== Adenosylhomocysteinase (Ahcy13), Anopheles gambiae ==

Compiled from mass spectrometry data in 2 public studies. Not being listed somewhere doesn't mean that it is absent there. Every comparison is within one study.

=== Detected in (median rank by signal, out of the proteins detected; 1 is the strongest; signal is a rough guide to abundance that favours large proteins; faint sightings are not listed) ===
* Ag55 cells (Anopheles gambiae with Autographa californica multiple nucleopolyhedrovirus)	#250 of 1300 (1 study)
* salivary gland	#450 of 2600 (1 study)
* salivary gland (Anopheles gambiae with Plasmodium berghei)	#480 of 3000 (1 study)